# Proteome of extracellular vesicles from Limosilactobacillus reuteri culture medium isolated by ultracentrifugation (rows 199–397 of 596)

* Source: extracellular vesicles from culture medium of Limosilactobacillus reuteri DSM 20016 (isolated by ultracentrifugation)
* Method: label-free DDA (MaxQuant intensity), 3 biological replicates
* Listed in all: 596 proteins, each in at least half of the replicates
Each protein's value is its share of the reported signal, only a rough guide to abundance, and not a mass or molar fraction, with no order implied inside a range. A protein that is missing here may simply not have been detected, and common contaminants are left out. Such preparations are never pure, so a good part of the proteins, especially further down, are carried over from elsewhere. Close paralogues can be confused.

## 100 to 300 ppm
* addA, ATP-dependent helicase/nuclease subunit A
* adk, Adenylate kinase
* atpG, ATP synthase gamma chain
* cca, CCA-adding enzyme
* cinA, Putative competence-damage inducible protein
* deoC, Deoxyribose-phosphate aldolase
* deoD, Purine nucleoside phosphorylase DeoD-type
* ftsZ, Cell division protein FtsZ
* galT, Galactose-1-phosphate uridylyltransferase
* glmM, Phosphoglucosamine mutase
* gyrA, DNA gyrase subunit A
* hemA, Glutamyl-tRNA reductase
* hisS, Histidine--tRNA ligase
* hslO, 33 kDa chaperonin
* Lreu_0024, Peptidase S1 and S6, chymotrypsin/Hap
* Lreu_0040, Peptidoglycan transpeptidase, ErfK-YbiS-YhnG family
* Lreu_0091, NADPH-dependent FMN reductase
* Lreu_0100, Amino acid/polyamine/organocation transporter, APC superfamily
* Lreu_0136, Adenylosuccinate lyase
* Lreu_0180, Cd(2+)-exporting ATPase
* Lreu_0193, Lipoprotein
* Lreu_0236, Sortase family protein
* Lreu_0241, LemA family protein
* Lreu_0288, beta-galactosidase
* Lreu_0292, Esterase/lipase-like protein
* Lreu_0372, UTP--glucose-1-phosphate uridylyltransferase
* Lreu_0415, Peptidoglycan-binding LysM
* Lreu_0426, Carbamate kinase
* Lreu_0492, Fructose permease
* Lreu_0502, Aminotransferase, class V
* Lreu_0509, FAD-dependent pyridine nucleotide-disulfide oxidoreductase
* Lreu_0513, Cell shape-determining protein MreC
* Lreu_0531, Phosphoesterase, RecJ domain protein
* Lreu_0549, Xaa-Pro aminopeptidase, Metallo peptidase, MEROPS family M24B
* Lreu_0550, Catabolite control protein A
* Lreu_0602, adenosylhomocysteine nucleosidase
* Lreu_0603, Aminotransferase, class V
* Lreu_0632, Transketolase domain protein
* Lreu_0642, Secreted protein containing a PDZ domain-like protein
* Lreu_0676, Hydroxymethylglutaryl-CoA synthase
* Lreu_0692, Zinc metalloprotease
* Lreu_0747, GTP cyclohydrolase 1 type 2 homolog
* Lreu_0772, DegV family protein
* Lreu_0811, RecT protein
* Lreu_0877, Purine nucleosidase
* Lreu_0917, Cell wall elongation regulator TseB-like domain-containing protein
* Lreu_0938, GCN5-related N-acetyltransferase
* Lreu_1029, LPXTG-motif cell wall anchor domain
* Lreu_1146, Putative host cell surface-exposed lipoprotein Ltp-like HTH region domain-containing protein
* Lreu_1163, Dak phosphatase
* Lreu_1211, Cell elongation-specific peptidoglycan D,D-transpeptidase
* Lreu_1216, NLP/P60 protein
* Lreu_1249, BAX inhibitor (BI)-1/YccA family protein
* Lreu_1263, Histidine triad (HIT) protein
* Lreu_1269, Penicillin-binding protein, 1A family
* Lreu_1314, Peptidoglycan-binding LysM
* Lreu_1373, Polymerase
* Lreu_1375, Undecaprenyl-phosphate galactose phosphotransferase
* Lreu_1384, Aminotransferase
* Lreu_1391, Oxidoreductase domain protein
* Lreu_1511, Amino acid ABC transporter ATP-binding protein, PAAT family
* Lreu_1538, Maltose epimerase
* Lreu_1553, cysteine synthase
* Lreu_1650, Ferritin, Dps family protein
* Lreu_1728, Ethanolamine utilization protein, EutP
* Lreu_1742, Microcompartments protein
* Lreu_1850, Uncharacterized protein
* Lreu_1936, ATP-grasp protein-like protein
* lysA, Diaminopimelate decarboxylase
* mreB, Cell shape-determining protein MreB
* murA, UDP-N-acetylglucosamine 1-carboxyvinyltransferase
* pheT, Phenylalanine--tRNA ligase beta subunit
* prfA, Peptide chain release factor 1
* prs, Putative ribose-phosphate pyrophosphokinase
* prsA, Foldase protein PrsA
* rplJ, Large ribosomal subunit protein uL10
* rplP, Large ribosomal subunit protein uL16
* rplQ, Large ribosomal subunit protein bL17
* rplT, Large ribosomal subunit protein bL20
* rplW, Large ribosomal subunit protein uL23
* rpmA, Large ribosomal subunit protein bL27
* rpsF, Small ribosomal subunit protein bS6
* rpsH, Small ribosomal subunit protein uS8
* rpsJ, Small ribosomal subunit protein uS10
* rpsP, Small ribosomal subunit protein bS16
* rpsR, Small ribosomal subunit protein bS18
* secY, Protein translocase subunit SecY
* thiI, Probable tRNA sulfurtransferase
* tyrS, Tyrosine--tRNA ligase
* yidC, Membrane protein insertase YidC

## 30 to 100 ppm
* argS, Arginine--tRNA ligase
* clpX, ATP-dependent Clp protease ATP-binding subunit ClpX
* cmk, Cytidylate kinase
* cshA, DEAD-box ATP-dependent RNA helicase CshA
* dapB, 4-hydroxy-tetrahydrodipicolinate reductase
* ddl, D-alanine--D-alanine ligase
* def, Peptide deformylase
* deoB, Phosphopentomutase
* dltA, D-alanine--D-alanyl carrier protein ligase
* efp, Elongation factor P
* ezrA, Septation ring formation regulator EzrA
* fmt, Methionyl-tRNA formyltransferase
* folD, Bifunctional protein FolD
* glyQ, Glycine--tRNA ligase alpha subunit
* infB, Translation initiation factor IF-2
* Lreu_0008, Single-stranded DNA-binding protein
* Lreu_0064, 2,5-didehydrogluconate reductase
* Lreu_0075, Peptidase C26
* Lreu_0083, Alpha amylase, catalytic region
* Lreu_0113, Pyrimidine-nucleoside phosphorylase
* Lreu_0129, Cyclopropane-fatty-acyl-phospholipid synthase
* Lreu_0132, Acetolactate synthase, catabolic
* Lreu_0223, Cof-like hydrolase
* Lreu_0320, DUF4097 domain-containing protein
* Lreu_0321, Aldehyde-alcohol dehydrogenase
* Lreu_0357, Amino acid/polyamine/organocation transporter, APC superfamily
* Lreu_0385, Serine/threonine exchange transporter, LAT family
* Lreu_0474, Cell cycle protein
* Lreu_0478, Helix-turn-helix domain protein
* Lreu_0499, Xanthine/uracil/vitamin C permease
* Lreu_0521, CDP-diacylglycerol--glycerol-3-phosphate 3-phosphatidyltransferase
* Lreu_0565, SNARE associated Golgi protein-related protein
* Lreu_0631, Pyruvate dehydrogenase E1 component subunit alpha
* Lreu_0634, Dihydrolipoyl dehydrogenase
* Lreu_0660, Short-chain dehydrogenase/reductase SDR
* Lreu_0691, Phosphatidate cytidylyltransferase
* Lreu_0712, Uncharacterized protein
* Lreu_0758, Riboflavin transporter
* Lreu_0765, DNA-binding protein HU
* Lreu_0780, Aldose 1-epimerase
* Lreu_0842, DUF3168 domain-containing protein
* Lreu_0847, Siphovirus-type tail component RIFT-related domain-containing protein
* Lreu_0849, Peptidase S74 domain-containing protein
* Lreu_0856, Uncharacterized protein
* Lreu_0989, Malonyl CoA-acyl carrier protein transacylase
* Lreu_1090, Exodeoxyribonuclease
* Lreu_1094, N-acetylmuramoyl-L-alanine amidase, family 2
* Lreu_1195, Uncharacterized protein
* Lreu_1205, Rhodanese domain protein
* Lreu_1237, Nitric-oxide synthase
* Lreu_1251, T-RNA-binding domain protein
* Lreu_1262, ABC transporter related
* Lreu_1327, ATPase AAA-2 domain protein
* Lreu_1354, AI-2E family transporter
* Lreu_1372, Capsular polysaccharide biosynthesis protein CpsC
* Lreu_1438, RNA methyltransferase, TrmA family
* Lreu_1443, CamS sex pheromone cAM373 family protein
* Lreu_1446, 5-(Carboxyamino)imidazole ribonucleotide synthase
* Lreu_1512, Amino acid ABC transporter substrate-binding protein, PAAT family
* Lreu_1529, Anion transporter
* Lreu_1530, Flavocytochrome c
* Lreu_1541, Penicillin-binding protein, transpeptidase
* Lreu_1546, Dyp-type peroxidase family
* Lreu_1559, 67 kDa myosin-cross-reactive antigen family protein
* Lreu_1627, Phosphoglycerate mutase
* Lreu_1640, Amino acid/polyamine/organocation transporter, APC superfamily
* Lreu_1648, Proline iminopeptidase
* Lreu_1689, Dipeptidase
* Lreu_1701, Delta-aminolevulinic acid dehydratase
* Lreu_1736, ATP:cob(I)alamin adenosyltransferase
* Lreu_1756, B3/4 domain protein
* Lreu_1760, ABC-type multidrug transport system ATPase component-like protein
* Lreu_1762, NrdI family protein
* Lreu_1769, Universal stress protein
* Lreu_1792, Cysteine synthase
* Lreu_1809, Phosphoesterase, DHHA1
* Lreu_1828, Uracil-xanthine permease
* Lreu_1836, C4-dicarboxylate anaerobic carrier
* Lreu_1837, Phosphoglycerate mutase
* Lreu_1839, Sulfatase
* Lreu_1840, Glycerol dehydrogenase
* Lreu_1856, ABC transporter related
* Lreu_1866, Amino acid/polyamine/organocation transporter, APC superfamily
* Lreu_1882, NAD-dependent epimerase/dehydratase
* Lreu_1932, Amidohydrolase 3
* mnmG, tRNA uridine 5-carboxymethylaminomethyl modification enzyme MnmG
* murD, UDP-N-acetylmuramoylalanine--D-glutamate ligase
* murF, UDP-N-acetylmuramoyl-tripeptide--D-alanyl-D-alanine ligase
* nusG, Transcription termination/antitermination protein NusG
* parC, DNA topoisomerase 4 subunit A
* pepT, Peptidase T
* proA, Gamma-glutamyl phosphate reductase
* pyrB, Aspartate carbamoyltransferase catalytic subunit
* recA, Protein RecA
* rex, Redox-sensing transcriptional repressor Rex
* ribA, GTP cyclohydrolase-2
* rnr, Ribonuclease R
* rplX, Large ribosomal subunit protein uL24
* rpmD, Large ribosomal subunit protein uL30
* rpmG, Large ribosomal subunit protein bL33
* rpsO, Small ribosomal subunit protein uS15
* rpsQ, Small ribosomal subunit protein uS17
* rpsT, Small ribosomal subunit protein bS20
* rpsU, Small ribosomal subunit protein bS21
* rsmA, Ribosomal RNA small subunit methyltransferase A
* sigA, RNA polymerase sigma factor SigA
* thyA, Thymidylate synthase
* uvrA, UvrABC system protein A
* ychF, Ribosome-binding ATPase YchF